## Mus musculus Sodium/hydrogen exchanger 8 (Slc9a8)

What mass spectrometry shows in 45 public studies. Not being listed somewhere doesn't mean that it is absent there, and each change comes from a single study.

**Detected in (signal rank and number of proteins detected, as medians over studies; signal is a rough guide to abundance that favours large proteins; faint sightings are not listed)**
- mast cells: rank 690 of 6600 (1 study)
- intestinal crypts: rank 1000 of 4100 (1 study)
- mini-oocytes: rank 2500 of 6000 (1 study)
- pancreatic islets: rank 3000 of 7200 (2 studies, 2800 to 3200)
- hepatoma cells: rank 3600 of 8600 (1 study)
- dorsal root ganglion: rank 4100 of 8800 (2 studies, 3700 to 4500)
- thymus: rank 4000 of 8000 (1 study)
- colon (Mus musculus with Citrobacter rodentium): rank 3100 of 4700 (1 study)
- CD8+ T cells: rank 3700 of 6300 (2 studies, 3100 to 4300)
- colon: rank 4800 of 8800 (1 study)
- Th17 cells: rank 4000 of 6000 (1 study)
- liver: rank 4900 of 8600 (3 studies, 4700 to 5200)
- BV-2 cells: rank 4400 of 7100 (2 studies, 3900 to 4900)
- NIH-3T3 cells: rank 4400 of 6800 (1 study)
- astrocytes: rank 4200 of 6100 (1 study)
- microglia: rank 4700 of 7400 (3 studies, 3900 to 5500)
- intestinal epithelial cells: rank 4800 of 7300 (1 study)
- retina: rank 4800 of 7300 (1 study)
- kidney tubules: rank 4600 of 6600 (1 study)
- intestine: rank 5100 of 8000 (1 study)
- MIN6 cells: rank 5300 of 8300 (1 study)
- primary neurons: rank 5600 of 9200 (1 study)
- spinal cord macrophages: rank 5400 of 8400 (1 study)
- pancreas: rank 5400 of 7900 (1 study)
- brown adipose tissue: rank 5500 of 7900 (1 study)
- IMG microglial cells: rank 5700 of 8100 (1 study)
- brain: rank 6100 of 8900 (2 studies, 5700 to 6500)

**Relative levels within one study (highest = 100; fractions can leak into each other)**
- dorsal root ganglion 100, dorsal spinal cord 37
- fractions of 4T1 cells: 2800 g pellet 100, large extracellular vesicles 32, small extracellular vesicles 18, blebbisomes 11

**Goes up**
- CD3/CD28 activation for 24 h vs non-stimulated, empty vector, in primary CD4+ T cells from mice transduced with an empty vector: 1.7x (n=4)
- CD3/CD28 activation for 48 h vs non-stimulated, empty vector, in primary CD4+ T cells from mice transduced with an empty vector: 1.9x (n=4)
- CD3/CD28 stimulation for 48 h vs not stimulated, Foxk1 knockout, in CD8+ T cells from wild-type mice: quantified only in KO 48 h (n=4)
- 4 weeks vs 1 week of age, in kidney of C57BL/6J mice: 1.7x (n=10)
- 4F mini-oocytes (day 21) vs in vivo fully grown oocytes, in oocyte-like cells (mini-oocytes) induced in culture from mouse embryonic stem cells vs fully grown oocytes collected from ovaries of mice: 4.9x (n=3)
- 8F mini-oocytes (day 21) vs in vivo fully grown oocytes, in oocyte-like cells (mini-oocytes) induced in culture from mouse embryonic stem cells vs fully grown oocytes collected from ovaries of mice: 2.8x (n=3)

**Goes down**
- Myc knockout vs control, in splenic follicular B cells from mice, sorted and activated in culture with anti-IgM and IL-4 for 24 h: 2.4x (n=3)
- Compound 27 Elovl1 inhibitor (7 days) vs vehicle, in membrane fraction of bone marrow cells from INR leukemic mice co-cultured with bone marrow endothelial cells: 1.7x (n=3)
- germline Ucp1 knockout vs wild type, in brown adipose tissue of adult mice: 1.4x (n=8)
- Neisseria OMVs (50 µg/mL, 24 h) vs PBS, in mouse macrophages in culture: 4x (n=3)
- postnatal day 10 vs day 5, in oocytes isolated from mouse ovaries: 1.6x (n=6)
- 4 weeks vs 1 week of age, in spleen of C57BL/6J mice: 1.7x (n=10)

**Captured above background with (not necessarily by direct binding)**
- LysoTag (L+) lysosome IP vs control (L-) IP, in lysosome immunoprecipitates from liver of adult mice: 40x (n=3)

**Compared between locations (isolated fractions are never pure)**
- dorsal spinal cord vs dorsal root ganglia, in Mus musculus: 2.7x lower (n=6)

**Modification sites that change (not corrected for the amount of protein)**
- T539 phosphorylation (Q8R4D1): long-acting glucagon analogue vs vehicle, chow diet, in liver of mice: 6.5x higher (n=4)